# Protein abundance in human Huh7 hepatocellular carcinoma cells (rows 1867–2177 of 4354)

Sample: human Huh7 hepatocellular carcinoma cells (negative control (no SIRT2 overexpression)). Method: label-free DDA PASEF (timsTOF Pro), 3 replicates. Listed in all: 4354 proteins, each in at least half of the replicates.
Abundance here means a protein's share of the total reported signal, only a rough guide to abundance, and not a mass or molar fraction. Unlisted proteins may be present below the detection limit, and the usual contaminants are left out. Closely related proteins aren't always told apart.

1867. AMPD2  93 ppm
1868. IPO4  93 ppm
1869. CHD4  93 ppm
1870. EXOSC6  93 ppm
1871. SDK2  93 ppm
1872. THOC6  93 ppm
1873. PTBP3  93 ppm
1874. MRPS21  93 ppm
1875. LUC7L3  93 ppm
1876. ALDH6A1  93 ppm
1877. RAB31  93 ppm
1878. RPA3  93 ppm
1879. HACD2  93 ppm
1880. LMBRD1  93 ppm
1881. ATG4B  93 ppm
1882. BMS1  92 ppm
1883. MRPL9  92 ppm
1884. GSTZ1  92 ppm
1885. PTDSS2  92 ppm
1886. RBM47  92 ppm
1887. TUBB6  92 ppm
1888. CFL2  92 ppm
1889. ZC3HAV1  92 ppm
1890. LAMTOR1  92 ppm
1891. MRPL13  92 ppm
1892. ACOT7  92 ppm
1893. MAT2B  92 ppm
1894. FAHD2A  92 ppm
1895. BPNT1  91 ppm
1896. NCAPD2  91 ppm
1897. STX4  91 ppm
1898. THOC1  91 ppm
1899. DDX42  91 ppm
1900. TSR1  91 ppm
1901. METAP1  91 ppm
1902. NAE1  91 ppm
1903. B3GAT3  91 ppm
1904. MRPS2  90 ppm
1905. MRPL43  90 ppm
1906. TRIT1  90 ppm
1907. YIF1B  90 ppm
1908. DBNL  90 ppm
1909. VIL1  90 ppm
1910. ALDH5A1  90 ppm
1911. EHHADH  90 ppm
1912. PTDSS1  90 ppm
1913. YBEY  90 ppm
1914. TMEM41A  90 ppm
1915. FAM98A  90 ppm
1916. PNP  89 ppm
1917. MCU  89 ppm
1918. ACSF2  89 ppm
1919. SON  89 ppm
1920. GBF1  89 ppm
1921. TRA2A  89 ppm
1922. TRMT1L  89 ppm
1923. EIF4A2  89 ppm
1924. POLDIP3  89 ppm
1925. MRPS11  89 ppm
1926. FAM98B  88 ppm
1927. KIF11  88 ppm
1928. MRPL27  88 ppm
1929. IFT25  88 ppm
1930. TUBB2A  88 ppm
1931. AKAP8L  88 ppm
1932. MCCC1  88 ppm
1933. NPC1  88 ppm
1934. PMM2  88 ppm
1935. PLPP2  88 ppm
1936. CKAP5  88 ppm
1937. RAD23B  88 ppm
1938. OXSM  88 ppm
1939. SBDS  88 ppm
1940. CLPTM1L  88 ppm
1941. RTN4IP1  88 ppm
1942. CHLSN  88 ppm
1943. U2SURP  88 ppm
1944. PRPF31  88 ppm
1945. SERPINB6  88 ppm
1946. SIGMAR1  87 ppm
1947. TPD52  87 ppm
1948. PECR  87 ppm
1949. C8orf82  87 ppm
1950. COPS2  87 ppm
1951. ALG9  87 ppm
1952. YTHDC1  87 ppm
1953. TCOF1  87 ppm
1954. WDR82  87 ppm
1955. GPAA1  87 ppm
1956. TMEM115  87 ppm
1957. KIF23  87 ppm
1958. ATXN10  87 ppm
1959. CHCHD2  87 ppm
1960. MRPL14  87 ppm
1961. HAT1  87 ppm
1962. PLBD2  86 ppm
1963. NUBP1  86 ppm
1964. PPP3CB  86 ppm
1965. GLDC  86 ppm
1966. GOLPH3  86 ppm
1967. DNAJC10  86 ppm
1968. PFDN2  86 ppm
1969. POLR2B  86 ppm
1970. MICOS13  86 ppm, seen in 2 of 3
1971. SRP72  86 ppm
1972. ARPC3  86 ppm
1973. GATC  86 ppm
1974. MISP  86 ppm
1975. VWA8  85 ppm
1976. TSNAX  85 ppm
1977. CNNM2  85 ppm
1978. TVP23B  85 ppm
1979. YIPF4  85 ppm, seen in 2 of 3
1980. SLC25A22  85 ppm
1981. BCAP29  85 ppm
1982. SORD  85 ppm
1983. WDR18  85 ppm
1984. DCTN1  85 ppm
1985. REXO2  85 ppm
1986. RNPS1  84 ppm
1987. CBX1  84 ppm
1988. NDUFA12  84 ppm
1989. DNAJC11  84 ppm
1990. AK3  84 ppm
1991. DCAF13  84 ppm
1992. FGA  84 ppm
1993. PDS5A  84 ppm
1994. RFC3  84 ppm
1995. MAN2B1  84 ppm
1996. CPSF1  84 ppm
1997. PRKAR1A  84 ppm
1998. GLB1  83 ppm
1999. NAXE  83 ppm
2000. GALNT1  83 ppm
2001. TSPAN13  83 ppm
2002. RRM1  83 ppm
2003. DYNC1LI1  83 ppm
2004. UTP18  83 ppm
2005. RIDA  83 ppm
2006. ERAL1  83 ppm
2007. BAG6  82 ppm
2008. CUTC  82 ppm
2009. SLC30A1  82 ppm
2010. EPHA2  82 ppm
2011. CPSF2  82 ppm
2012. RAB11FIP1  82 ppm
2013. TJP1  82 ppm
2014. STAT3  82 ppm
2015. TPX2  82 ppm
2016. PAK2  82 ppm
2017. LSM6  82 ppm
2018. SNX3  82 ppm
2019. EHD1  82 ppm
2020. NLE1  82 ppm
2021. BZW2  82 ppm
2022. TFB2M  81 ppm
2023. BCKDHB  81 ppm
2024. CHERP  81 ppm
2025. ABCF2  81 ppm
2026. ACAD9  81 ppm
2027. KDM1A  81 ppm
2028. NIT2  81 ppm
2029. CSNK1A1  81 ppm
2030. CPT2  81 ppm
2031. PIGK  81 ppm
2032. NT5C2  81 ppm
2033. UTP20  81 ppm
2034. MGME1  81 ppm
2035. SYMPK  80 ppm
2036. NDUFS6  80 ppm
2037. FABP1  80 ppm
2038. GSN  80 ppm
2039. AATF  80 ppm
2040. POLR2A  80 ppm
2041. GPT2  80 ppm
2042. NAMPT  80 ppm
2043. PNKD  80 ppm
2044. DDX50  80 ppm
2045. MAOA  80 ppm
2046. SLC25A20  80 ppm
2047. GDI1  80 ppm
2048. LCLAT1  80 ppm
2049. BAIAP2L1  80 ppm
2050. TXNRD2  80 ppm
2051. SMAD4  80 ppm
2052. RRP15  80 ppm
2053. NUDT19  80 ppm
2054. MTIF2  80 ppm
2055. MRPL16  80 ppm
2056. ITPA  79 ppm
2057. DIPK2A  79 ppm
2058. TMEM41B  79 ppm
2059. CSRP1  79 ppm
2060. ARF6  79 ppm
2061. HDGF  79 ppm
2062. HTATSF1  79 ppm
2063. CMAS  79 ppm
2064. SLC39A1  79 ppm
2065. RCC1L  79 ppm
2066. AUP1  79 ppm
2067. RCC2  79 ppm
2068. ADPGK  79 ppm
2069. POP7  79 ppm
2070. PFN2  79 ppm
2071. POLR1D  79 ppm
2072. MTAP  79 ppm
2073. EZH2  79 ppm
2074. UTP14A  79 ppm
2075. NSUN4  79 ppm
2076. PSMD10  79 ppm
2077. ENDOD1  78 ppm
2078. CLGN  78 ppm
2079. NOL9  78 ppm
2080. NDUFS5  78 ppm
2081. NARS2  78 ppm
2082. BAZ1B  78 ppm
2083. EPS8L3  78 ppm
2084. TIMM8A  78 ppm
2085. GYG1  78 ppm
2086. EPCAM  78 ppm
2087. PEX3  78 ppm
2088. SNX2  78 ppm
2089. EED  78 ppm
2090. BCAM  78 ppm
2091. ABCC1  77 ppm
2092. TP53BP1  77 ppm
2093. THOC3  77 ppm
2094. TBCA  77 ppm
2095. PIGU  77 ppm
2096. MRE11  77 ppm
2097. CDH2  77 ppm
2098. NT5C3A  77 ppm
2099. ARFGAP1  77 ppm
2100. FUCA2  77 ppm
2101. SPNS1  77 ppm
2102. ACAD11  77 ppm
2103. RBM17  77 ppm
2104. DNAJB1  77 ppm
2105. LAS1L  77 ppm
2106. STAM2  77 ppm
2107. BLVRA  77 ppm
2108. YKT6  77 ppm
2109. PDCD5  76 ppm
2110. THOC5  76 ppm
2111. EIF3J  76 ppm
2112. ZNF207  76 ppm
2113. AGPAT2  76 ppm
2114. COPS8  76 ppm
2115. RAP2C  76 ppm
2116. FIS1  76 ppm
2117. CCZ1  76 ppm
2118. PAFAH1B1  76 ppm
2119. DDX51  76 ppm
2120. ARL2  76 ppm
2121. RNMT  76 ppm
2122. IVD  76 ppm
2123. MOB1A  76 ppm
2124. S100A16  76 ppm
2125. GAA  76 ppm
2126. CRNKL1  76 ppm
2127. MCAT  76 ppm
2128. SMC4  76 ppm
2129. PDXDC1  76 ppm
2130. LRRC47  76 ppm
2131. UTP6  76 ppm
2132. LPCAT1  75 ppm
2133. EIF4G2  75 ppm
2134. FCF1  75 ppm
2135. DCP1A  75 ppm
2136. GLOD4  75 ppm
2137. CCDC51  75 ppm
2138. CBX5  75 ppm
2139. ARL3  75 ppm
2140. SERINC1  75 ppm
2141. NOP14  75 ppm
2142. GSTM4  75 ppm
2143. PIK3C2A  75 ppm
2144. KCT2  75 ppm
2145. NDUFAF7  75 ppm
2146. MTPAP  74 ppm
2147. DST  74 ppm
2148. MRPS18A  74 ppm
2149. ATL2  74 ppm
2150. L2HGDH  74 ppm
2151. LMO7  74 ppm
2152. CLTA  74 ppm
2153. MRPS24  74 ppm
2154. ALG2  74 ppm
2155. AP3B1  74 ppm
2156. ARPC5  74 ppm
2157. NUDT5  74 ppm
2158. GTF2B  74 ppm
2159. SMPD4  74 ppm
2160. DBI  74 ppm
2161. CDK5RAP2  73 ppm
2162. NHLRC2  73 ppm
2163. STX12  73 ppm
2164. ASGR2  73 ppm
2165. SLC27A4  73 ppm
2166. ERMP1  73 ppm
2167. BOLA3  73 ppm
2168. PHF6  73 ppm
2169. CMIP  73 ppm, seen in 2 of 3
2170. RPA2  73 ppm
2171. ALG1  73 ppm
2172. ACTR1B  73 ppm
2173. AGRN  73 ppm
2174. NCOA5  73 ppm
2175. ACP1  73 ppm
2176. LARP1  73 ppm
2177. ERLEC1  73 ppm